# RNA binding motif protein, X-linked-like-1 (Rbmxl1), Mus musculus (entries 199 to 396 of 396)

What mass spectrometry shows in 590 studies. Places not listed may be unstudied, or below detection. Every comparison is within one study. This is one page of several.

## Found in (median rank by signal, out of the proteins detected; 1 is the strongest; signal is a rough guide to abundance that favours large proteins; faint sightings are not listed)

γδT17 cells [#1500 of 6100 (1 study)]
hepatoma cells [#1800 of 8600 (1 study)]
hepatocellular carcinoma tumor [#670 of 1100 (1 study)]
ileum (Mus musculus with Schistosoma mansoni) [#680 of 1100 (1 study)]
kidney [#1700 of 6300 (8 studies, middle half 1300 to 3100)]
late 2-cell embryo [#1500 of 5200 (2 studies, 790 to 2300)]
stomach [#1900 of 8000 (2 studies, 980 to 2900)]
cochlea [#780 of 1300 (1 study)]
hippocampal neurons [#2000 of 8000 (1 study)]
lineage-negative bone marrow cells [#1400 of 4000 (1 study)]
aorta [#1500 of 4400 (3 studies, 1200 to 1500)]
subcutaneous adipose tissue [#1800 of 6200 (2 studies, 1600 to 2000)]
late 1-cell embryo [#1600 of 5200 (2 studies, 740 to 2500)]
C2C12 cells [#1800 of 6100 (2 studies, 1200 to 2400)]
MII oocytes [#1700 of 5200 (2 studies, 760 to 2600)]
prefrontal cortex [#1800 of 5700 (2 studies, 1100 to 2400)]
calvaria [#1600 of 4600 (1 study)]
intestinal epithelial cells [#2000 of 7300 (1 study)]
right ventricle [#1700 of 4900 (3 studies, 1600 to 2000)]
brown adipose tissue [#1600 of 4300 (7 studies, 380 to 4200)]
left ventricle [#1700 of 4800 (5 studies, 840 to 3600)]
medial prefrontal cortex [#1200 of 2400 (1 study)]
heart left ventricle [#1700 of 4600 (4 studies, 320 to 2800)]
saliva [#1300 of 2700 (1 study)]
Purkinje cells [#1300 of 2600 (1 study)]
lens [#1400 of 3100 (2 studies, 860 to 2000)]
brain endothelial cells [#1600 of 3700 (4 studies, 560 to 3200)]
gonadal white adipocytes [#2400 of 7600 (1 study)]
C2C12 myotubes [#2000 of 5400 (2 studies, 1100 to 3000)]
small intestine epithelium [#1800 of 4200 (2 studies, 1800 to 1900)]
cardiac outflow tract [#2200 of 6200 (1 study)]
embryonic cerebral cortex [#2200 of 6200 (2 studies, 1700 to 2800)]
full-grown oocytes [#1700 of 3400 (1 study)]
heart [#1900 of 4000 (12 studies, middle half 1100 to 2100)]
gastrocnemius muscle [#1900 of 4100 (3 studies, 1700 to 3200)]
skeletal muscle [#1900 of 3800 (6 studies, 950 to 2400)]
muscle [#1800 of 3500 (1 study)]
pancreatic islets [#2600 of 7200 (4 studies, 1100 to 4000)]
kidney glomerulus [#2900 of 8800 (1 study)]
tibialis anterior muscle [#1700 of 3000 (1 study)]
synovial fluid cells [#1800 of 3100 (1 study)]
sciatic nerve [#2100 of 4500 (3 studies, 1100 to 4900)]
dorsal root ganglion [#2800 of 7900 (3 studies, 1400 to 3200)]
soleus muscle [#2300 of 5100 (2 studies, 2000 to 2600)]
tendon [#1600 of 2300 (1 study)]
liver sinusoidal endothelial cells [#2700 of 6500 (1 study)]
bone marrow inflammatory monocytes [#2800 of 6700 (1 study)]
cortico-hippocampal neurons [#2200 of 3800 (1 study)]
paw skin [#2900 of 6900 (2 studies, 1500 to 4400)]
skin fibroblasts [#2700 of 5400 (1 study)]
NSC-34 cells [#3000 of 6300 (1 study)]
pancreas [#3300 of 7400 (2 studies, 2500 to 4100)]
jejunum [#3200 of 6700 (2 studies, 2100 to 4300)]
alveolar macrophages [#2500 of 4000 (1 study)]
cortical astrocytes [#2600 of 3900 (2 studies, 720 to 4400)]
MH22a cells [#3500 of 6300 (1 study)]
embryo head [#3900 of 7400 (1 study)]
kidney tubules [#4300 of 6600 (1 study)]

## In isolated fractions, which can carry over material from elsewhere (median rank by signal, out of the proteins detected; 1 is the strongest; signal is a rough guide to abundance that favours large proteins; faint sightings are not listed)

brain, pericentric heterochromatin [#21 of 2800 (1 study)]
forebrain excitatory neurons, nucleus [#19 of 2100 (1 study)]
pluripotent stem cells, chromatin [#31 of 5600 (1 study)]
brain, nucleus [#26 of 3100 (1 study)]
liver, nucleus [#37 of 2800 (1 study)]
liver, pericentric heterochromatin [#38 of 2100 (1 study)]
leptotene/zygotene spermatocytes, chromatin [#41 of 1700 (1 study)]
embryonic stem cells, chromatin [#60 of 3500 (5 studies, 18 to 230)]
embryonic fibroblasts, chromatin gradient fraction 2 [#47 of 1900 (1 study)]
pachytene/diplotene/diakinesis spermatocytes, chromatin [#51 of 2000 (1 study)]
early differentiated embryonic stem cells, chromatin [#76 of 4200 (1 study)]
epiblast stem cells, chromatin [#97 of 4000 (1 study)]
bone marrow-derived dendritic cells, phagosomes [#86 of 2300 (1 study)]
embryonic stem cells, nucleus [#130 of 4200 (3 studies, 64 to 610)]
embryonic stem cells, nuclear extract [#140 of 3200 (2 studies, 130 to 140)]
Neuro-2a cells, insoluble fraction [#71 of 800 (1 study)]
iKras PDAC cells, RNA-bound proteins (OOPS interface) [#140 of 2200 (1 study)]
cortical cultures, culture medium [#150 of 2500 (1 study)]
cortical cultures, culture medium (Mus musculus with Human alphaherpesvirus 1) [#150 of 2600 (1 study)]
stem cells, chromatin [#190 of 4300 (1 study)]
retina, membranes [#220 of 4200 (1 study)]
T-cell blasts, T-cell immunological synaptosomes [#220 of 3300 (1 study)]
spinal cord, insoluble fraction [#240 of 3800 (1 study)]
dental epithelium, nucleus [#170 of 2000 (1 study)]
bone marrow, membranes [#390 of 8500 (1 study)]
T-cell blasts, exosomes [#250 of 3100 (1 study)]
cerebral cortex, synaptoneurosomes [#480 of 8600 (1 study)]
MIN6 cells, culture medium [#220 of 1100 (1 study)]
cytotoxic T cells, culture medium [#210 of 1000 (1 study)]
MC38 cells, culture medium [#320 of 1800 (1 study)]
pancreatic cancer cells, culture medium [#440 of 2800 (1 study)]
testis, 80S ribosomes [#320 of 1400 (1 study)]
8661 pancreatic cancer cells, culture medium [#500 of 2600 (1 study)]
mesothelial cells, membranes [#780 of 6000 (1 study)]
bone marrow, cytoplasm [#870 of 7300 (1 study)]
liver, post-nuclear supernatant [#630 of 3800 (1 study)]
brain endothelial cells, culture medium [#460 of 2000 (1 study)]
lung, insoluble fraction [#500 of 2000 (1 study)]
hepatic stellate cells, membranes [#700 of 3900 (1 study)]
iKras PDAC cells, OOPS organic phase [#590 of 2600 (1 study)]
retina outer nuclear layer, outer nuclear layer [#670 of 3200 (1 study)]
embryonic stem cells, cytosol [#720 of 3300 (1 study)]
neocortex, polysomes [#560 of 2000 (1 study)]
small intestinal epithelial cells, membranes [#1000 of 6400 (1 study)]
tail tendon, soluble fraction [#670 of 2600 (1 study)]
cerebellum, synaptic membranes [#730 of 3000 (1 study)]
neocortex, 80S ribosomes [#640 of 2200 (1 study)]
bone marrow neutrophils, neutrophil extracellular traps [#920 of 4600 (1 study)]
bone marrow neutrophils, neutrophil extracellular traps (Mus musculus with SFTS virus) [#1000 of 4200 (1 study)]
liver, membranes [#1000 of 3500 (1 study)]
heart left ventricle, soluble fraction [#1100 of 3800 (1 study)]
gonadal white adipocytes, culture medium [#1500 of 6900 (1 study)]
C2C12 cells, nucleus [#1500 of 5800 (1 study)]
cortical neuron soma, soma [#1700 of 5800 (1 study)]
striatum, synaptosomes [#2300 of 7800 (1 study)]

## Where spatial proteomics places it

nucleus, non-chromatin [E14TG2a cells]

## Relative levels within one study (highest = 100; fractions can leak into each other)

right atrium 100, left atrium 95, left ventricle 71, right ventricle 46
blastocyst 100, morula 53, 8-cell embryo 42, MII oocytes 34, down to late 2-cell embryo 30
microglia 100, cultured microglia 13, BV-2 cells 13
brain 100, liver 60, kidney 57
paw skin 100, dorsal root ganglion 36, dorsal spinal cord 35, sciatic nerve 8
fractions of neural stem cells: nucleus 100, whole 14, cytosol 12
fractions of 4T1 cells: large extracellular vesicles 100, 2800 g pellet 81, blebbisomes 41, small extracellular vesicles 30, down to motile vesicles 6

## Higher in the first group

secreted proteins in concentrated culture supernatant of mouse 9091 pancreatic cancer cells | trametinib plus nintedanib (3 days) vs untreated | 1.8x (n=3)
secreted proteins in concentrated culture supernatant of mouse 9091 pancreatic cancer cells | trametinib plus nintedanib (7 days) vs untreated | 2.1x (n=3)
blastocysts from C57BL/6J female x PWK/PhJ male mice, cultured in vitro from 8-cell embryos vs full-grown oocytes of C57BL/6J female mice | blastocyst vs full-grown oocyte | 5.3x (n=2)
C2C12 mouse myoblast cells | Zbed6 knockout vs wild type | 1.7x
cochleae of male BALB/c mice vs cochleae of adult male BALB/c mice | neonatal vs normal-hearing adult | 5x (n=3)
corpus callosum of mice | lysolecithin lesion at 7 dpi vs no injection | quantified only in 7 dpi (n=4)
corpus callosum of mice | lysolecithin lesion at 14 dpi vs no injection | quantified only in 14 dpi (n=5)
mouse embryonic fibroblasts and early iPSC colonies during reprogramming with Yamanaka factors | CYLD-deficient vs wild-type, day 3 of reprogramming | 1.5x (n=3)
mouse embryonic fibroblasts and early iPSC colonies during reprogramming with Yamanaka factors | CYLD-deficient vs wild-type, day 4 of reprogramming | 1.6x (n=3)
mouse embryonic stem cell-derived gastruloids | 96 h vs 0 h | 1.5x (n=3)
heart tissue of mice | heterozygous Chchd10 mutant knock-in vs wild type | 1.4x (n=4)
kidney of adult mice | unilateral ureteral obstruction vs sham operation | 2.9x (n=5)
pancreas of mice | cerulein-induced acute pancreatitis vs sham | 1.5x (n=6)
superior mesenteric artery of 14-week-old mice | smooth muscle-specific LRP1 knockout vs wild type | 1.6x (n=4)

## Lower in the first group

splenic follicular B cells from mice, sorted and activated in culture with anti-IgM and IL-4 for 24 h | Myc knockout vs control | 1.6x (n=3)
primary B cells from mouse lymph nodes, activated in culture | LPS + IL-4 stimulation vs naive | 1.6x (n=3)
primary B cells from mouse lymph nodes | activated vs naive | 1.9x (n=3)
CD19+ B cells sorted from lymph nodes of adult C57BL/6 mice | LPS and IL-4 (24 h) vs naive | 1.8x (n=3)
B cells purified from lymph nodes of adult C57BL/6 mice | anti-CD40 + IL-4 (40 h) vs naive | 3.3x (n=3)
B cells purified from lymph nodes of adult C57BL/6 mice | anti-IgM + anti-CD40 + IL-4 (40 h) vs naive | 2.6x (n=3)
B cells purified from lymph nodes of adult C57BL/6 mice | anti-IgM + IL-4 (40 h) vs naive | 5.1x (n=3)
mouse EPP2 pancreatic cancer cells with doxycycline-induced Cas9 | Ctu1 knockout vs control, both with 50 nM rapamycin | 1.6x (n=5)
mouse EPP2 pancreatic cancer cells with doxycycline-induced Cas9 | Elp3 knockout vs control, both with 50 nM rapamycin | 1.6x (n=5)
mouse EPP2 pancreatic cancer cells with doxycycline-induced Cas9 | 50 nM rapamycin (40 h) vs DMSO in Ctu1 knockout cells | 1.5x (n=5)
cranial motor neurons induced from mouse embryonic stem cells | cyclopiazonic acid (36 h) vs untreated | 1.7x (n=2)
mini-gut organoids grown from mouse Lgr5+ intestinal stem cells in Matrigel | differentiated enterocyte-like state (Wnt inhibition with IWP-2) vs crypt-like state (Wnt stimulation with CHIR99021) | 2.1x (n=3)
mini-gut organoids grown in Matrigel from mouse Lgr5+ intestinal stem cells | differentiated (Wnt inhibition, IWP-2) vs crypt-like (Wnt stimulation, CHIR99021) | 2.1x (n=3)
kidney of C57BL/6J mice | 4 weeks vs 1 week of age | 3.6x (n=10)
oocytes isolated from mouse ovaries | postnatal day 5 vs day 2 | 1.7x (n=6)
oocytes isolated from mouse ovaries | postnatal day 15 vs day 10 | 1.5x (n=6)

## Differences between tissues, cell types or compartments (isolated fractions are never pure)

extracellular vesicles from mouse 4T1 breast cancer cells | MoVes vs small EVs | 4.9x lower (n=3)
extracellular vesicles from mouse 4T1 breast cancer cells | MoVes vs large EVs | 21x lower (n=3)
Mus musculus | brain capillary fraction vs whole brain lysate | 2.1x higher (n=4)
Mus musculus synaptic membranes | cerebellum vs hippocampus, males | 2.6x higher (n=4)
Mus musculus | dentate gyrus granule cells vs CA pyramidal cells | 2.3x higher (n=2)
fractions of E14 mouse embryonic stem cells | nuclear extract vs cytosolic fraction | 4.9x higher (n=2)
FACS-sorted cells from mouse embryonic stem cell-derived gastruloids | BFP-positive vs reporter-negative cells | 1.5x lower (n=3)
Mus musculus | kidney vs brain | 1.8x lower (n=2)
Mus musculus nuclear extract | kidney vs liver, ZT10 | 1.6x lower (n=3)
Mus musculus | liver vs brain | 1.7x lower (n=2)
Mus musculus nuclear extract | lung vs liver, ZT7 | 2.4x lower (n=3)
mouse neural stem cells | nucleus vs whole cell input | 7.2x higher (n=4)
mouse neural stem cells | nucleus vs cytosol | 8.6x higher (n=4)
Mus musculus | outer nuclear layer vs photoreceptor segments, in control mice | 32x higher (n=6)
heart tissue of mice | right atrium vs right ventricle | 2.1x higher (n=3)
Mus musculus T-cell blasts | TIS vs parental cell lysate | 1.9x higher (n=3)
Mus musculus T-cell blasts | TIS vs parental cell lysate | 7.2x higher (n=3)
Mus musculus T-cell blasts | exosomes vs parental cell lysate | 3.5x lower (n=3)

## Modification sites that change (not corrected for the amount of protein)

S113 phosphorylation (Q91VM5): hippocampus of adult male C57BL/6N mice | pilocarpine-induced status epilepticus vs mock treatment, both 4 h after, diazepam given to both | 1.8x lower (n=4)
S165 phosphorylation (Q91VM5): hippocampus of adult male C57BL/6N mice | pilocarpine-induced status epilepticus vs mock treatment, both 4 h after, diazepam given to both | 1.5x higher (n=4)
S172 phosphorylation (Q91VM5): cultured hippocampal neurons from mouse embryos (DIV21) | high KCl (56 mM, 5 min) vs low KCl (5.6 mM, 5 min) | 1.8x higher (n=4)
S181 phosphorylation (Q91VM5): Erk1-knockout, Erk2-null mouse embryonic stem cells expressing analogue-sensitive Erk2 Q103A and inducible cRAF-ErT2 | 4OHT induction of cRAF-ErT2 (2 h) vs non-induced, both with DMSO | 1.8x lower (n=3)
S186 phosphorylation (Q91VM5): mouse Ba/F3 pro-B cells expressing JAK2 | JAK2 V617F vs wild-type JAK2, both untreated | 1.9x lower (n=4)
S186 phosphorylation (Q91VM5): mouse Ba/F3 pro-B cells expressing JAK2 | ruxolitinib and EPO vs EPO alone, wild-type JAK2 | 2.1x lower (n=4)
S186 phosphorylation (Q91VM5): mouse Ba/F3 pro-B cells expressing JAK2 V617F | Ybx1 shRNA knockdown vs non-targeting shRNA | 1.7x lower (n=4)
S205 phosphorylation (Q91VM5): mouse Ba/F3 pro-B cells expressing JAK2 | JAK2 V617F vs wild-type JAK2, both untreated | 1.7x lower (n=4)
S246 phosphorylation (Q91VM5): cortex of 4-6 week-old mice | TrkC D240A;D242A knock-in vs wild type | 1.7x lower (n=4)
S246 phosphorylation (UID53970): mouse IB10 embryonic stem cells | 1 Gy X-rays vs unirradiated, 5 min after irradiation | 1.8x higher (n=6)
S246 phosphorylation (UID53970): Xrcc5 (Ku80) knockout mouse IB10 embryonic stem cells | 1 Gy X-rays vs unirradiated, 4 h after irradiation, in Xrcc5 (Ku80) knockout cells | 2.1x lower (n=4)
S313 phosphorylation (Q91VM5): ULK1/ULK2 double knockout mouse embryonic fibroblasts | HBSS starvation (1 h) vs fed DMEM, in ULK1-re-expressing cells | 2x higher (n=5)
S323 phosphorylation (Q91VM5): quiescent primary lung fibroblasts from mice, grown to confluence in culture | 450 mOsm/l medium vs 350 mOsm/l control, both at 37 °C | 1.8x higher (n=2)
S325 phosphorylation (Q91VM5): mouse Ba/F3 pro-B cells expressing JAK2 | JAK2 V617F vs wild-type JAK2, both untreated | 3.5x lower (n=4)
S325 phosphorylation (Q91VM5): mouse Ba/F3 pro-B cells expressing JAK2 | EPO vs untreated, wild-type JAK2 | 1.9x lower (n=4)
S329 phosphorylation (Q91VM5): mouse Ba/F3 pro-B cells expressing JAK2 V617F | Ybx1 shRNA knockdown vs non-targeting shRNA | 2.7x lower (n=4)
S349 phosphorylation (Q91VM5): mouse Ba/F3 pro-B cells expressing JAK2 | JAK2 V617F vs wild-type JAK2, both untreated | 1.8x lower (n=4)
S349 phosphorylation (Q91VM5): mouse Ba/F3 pro-B cells expressing JAK2 | EPO vs untreated, wild-type JAK2 | 2.3x lower (n=4)
S349 phosphorylation (Q91VM5): mouse Ba/F3 pro-B cells expressing JAK2 | ruxolitinib and EPO vs EPO alone, wild-type JAK2 | 2x higher (n=4)
S349 phosphorylation (UID53974): mouse IB10 embryonic stem cells | 1 Gy X-rays vs unirradiated, 5 min after irradiation | 1.7x higher (n=6)
S349 phosphorylation (UID53974): mouse IB10 embryonic stem cells | 0.1 Gy X-rays vs unirradiated, 24 h after irradiation | 1.9x higher (n=6)
S58 phosphorylation (Q91VM5): quiescent primary lung fibroblasts from mice, grown to confluence in culture | 450 mOsm/l medium vs 350 mOsm/l control, both at 37 °C | 1.6x lower (n=2)
S58 phosphorylation (Q91VM5): quiescent primary lung fibroblasts from mice, grown to confluence in culture | 32 °C vs 37 °C, both in 350 mOsm/l medium | 1.8x lower (n=2)
S88 phosphorylation (Q91VM5): mouse Ba/F3 pro-B cells expressing JAK2 | JAK2 V617F vs wild-type JAK2, both untreated | 1.6x lower (n=4)
S88 phosphorylation (Q91VM5): mouse Ba/F3 pro-B cells expressing JAK2 V617F | Ybx1 shRNA knockdown vs non-targeting shRNA | 1.7x lower (n=4)
S88 phosphorylation (Q91VM5): quiescent primary lung fibroblasts from mice, grown to confluence in culture | 450 mOsm/l medium vs 350 mOsm/l control, both at 37 °C | 1.4x lower (n=2)
S88 phosphorylation (Q91VM5): quiescent primary lung fibroblasts from mice, grown to confluence in culture | 32 °C vs 37 °C, both in 350 mOsm/l medium | 1.3x lower (n=2)
T163 phosphorylation (Q91VM5): Erk1-knockout, Erk2-null mouse embryonic stem cells expressing analogue-sensitive Erk2 Q103A and inducible cRAF-ErT2 | 4OHT induction of cRAF-ErT2 (2 h) vs non-induced, both with DMSO | 1.6x lower (n=3)
Y211 phosphotyrosine (Q91VM5): mouse NMuMG mammary epithelial cells stably expressing the indicated construct | Fgfr2 lacking exon 18 vs full-length Fgfr2 | 1.5x lower (n=3)